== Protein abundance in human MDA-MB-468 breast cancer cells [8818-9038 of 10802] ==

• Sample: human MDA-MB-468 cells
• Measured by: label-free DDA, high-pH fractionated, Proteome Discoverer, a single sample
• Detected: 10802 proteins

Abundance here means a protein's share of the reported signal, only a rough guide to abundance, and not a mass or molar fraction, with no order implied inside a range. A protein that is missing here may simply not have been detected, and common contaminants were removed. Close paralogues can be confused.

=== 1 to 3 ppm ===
ADGRL1; ALDH1A2; ANAPC10; ANKS3; ASB9; B3GALNT1; BCDIN3D; BCL7A; BIRC3; BLNK; BORCS7; BTBD10.
C15orf61; CA5B; CA8; CCDC28B; CCND3; CCNE2; CD40; CHCHD7; CLK4; CNN1; CPLANE1; CTSV.
DEAF1; DENND5A; DNAJB9; DPYSL4; DYNLT2B; DZIP3; E2F8; ELK1; EXO5; FAM89A; FBXO17; FHDC1.
GANC; GID4; GINM1; GIPC2; GNG2; GNG7; GPATCH2L; GPRASP2; HMBOX1; HPS1; HSP90AA4P; IFT46.
IRX2; IRX3; ISG20; KCTD12; KLHL9; LACC1; LARGE2; LDAF1; LIPT2; MAGEA12; MAP3K8; MEX3C.
MOB3C; MOSPD3; MPZL3; MREG; NIPAL3; NMES1; NUDT16L1; P2RX4; PAG1; PAPLN; PCDH7; PDSS1.
PHOSPHO2; PJA1; PRRG4; PRTFDC1; RAB3A; RCAN3; RERG; RESF1; RFNG; RFX7; RGPD5; RNF13.
RPUSD1; RRAGB; RUBCN; S100A3; SAMD9L; SANBR; SESN3; SGK1; SHANK1; SLAIN1; SLAMF7; SLC43A1.
SLCO2A1; SLITRK6; SMIM29; SPIRE2; SRF; SS18L2; STC1; STN1; TEX9; TIMP2; TMCC3; TMEM260.
TMEM30B; TMEM64; TPCN1; TPGS1; TPK1; TRAK2; TRIM34; TRIM9; TRMT44; TTLL7; TTN; UBN1.
USP31; ZBED1; ZBTB20; ZMAT3; ZNF107; ZNF189; ZNF267; ZNF276; ZNF358; ZNF436; ZNF45; ZNF469.
ZNF561; ZNF567; ZNF692; ZNF703; ZNF746; ZNF816; ZNF835.

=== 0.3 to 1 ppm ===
ABTB3; ACVR2A; AFF3; ALDH3A1; ALKBH1; ALS2CL; ANKS6; APOBR; ARAP2; ARMCX1; CCDC32; CD36; CEP295; CPEB1; CRAMP1; CTSO; DAAM2; DCAF12; DCAF15.
DCDC2; DDX11; DOP1A; DPF1; FGFR1; FMO3; FZD5; GDPD5; GRHL3; GSDMC; GSDME; GSPT2; HINFP; HIPK3; HNF1A; HOXC11; IGSF1; IGSF9; KIAA1549.
KICS2; KIF21B; MIER2; MT-ND1; NUAK2; ODF2L; OSCP1; PABIR1; PALB2; PCLO; PDE4D; PLAU; POC1B; POM121; RNPEPL1; SCD5; SEMA3F; SERPINE1; SH3TC1.
SIAH2; SLC25A18; SLC25A44; SLITRK1; SNRNP35; ST6GALNAC1; SYT11; TET3; TGDS; TMTC4; TRIM71; TSPAN33; TTC22; TUBB4A; UGT1A6; VCF1; VSIG10; XDH; ZDHHC8.
ZFHX4; ZFP64; ZNF12; ZNF397; ZNF408; ZNF607.